**Cysteinylglycine disulfide**

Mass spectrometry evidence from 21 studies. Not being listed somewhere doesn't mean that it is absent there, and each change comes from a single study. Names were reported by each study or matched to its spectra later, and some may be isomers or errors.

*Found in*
blood plasma (Homo sapiens) — 11 studies
blood serum (Homo sapiens) — 4 studies
blood plasma (Mus musculus) — 2 studies
blood serum (Homo sapiens with Plasmodium falciparum) — 1 study
cerebrospinal fluid (Homo sapiens) — 1 study
kidney (Mus musculus) — 1 study
cerebral cortex (Mus musculus) — 1 study
hippocampus (Rattus norvegicus) — 1 study
sea ice (microbial community) — 1 study

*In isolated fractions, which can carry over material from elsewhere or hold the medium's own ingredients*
heart interstitial fluid, interstitial fluid (Mus musculus) — 1 study
liver interstitial fluid, interstitial fluid (Mus musculus) — 1 study
lung interstitial fluid, interstitial fluid (Mus musculus) — 1 study

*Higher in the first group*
high-dose glucagon vs placebo, both at 71 h of infusion [blood plasma of healthy adults with overweight or obesity]: 1.9x (n=10)

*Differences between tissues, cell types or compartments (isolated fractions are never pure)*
kidney vs heart [Mus musculus]: quantified only in kidney (n=8)
liver vs heart interstitial fluid [Mus musculus interstitial fluid]: 2.3x higher (n=8)